== Note:Similar to ADE1 Bifunctional purine biosynthetic protein ADE1 (Yarrowia lipolytica (strain CLIB 122 / E 150)) (ADE1), Yarrowia lipolytica ==

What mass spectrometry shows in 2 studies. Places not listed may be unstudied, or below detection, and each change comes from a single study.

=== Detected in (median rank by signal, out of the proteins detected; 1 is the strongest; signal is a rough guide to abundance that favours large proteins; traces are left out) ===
- cultured cells	#210 of 4300 (2 studies, 190 to 230)

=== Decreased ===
- 29 h vs 8 h — Yarrowia lipolytica W29 cells in a time-course culture — 1.4× (n=2)
- 50 h vs 8 h — Yarrowia lipolytica W29 cells in a time-course culture — 1.6× (n=3)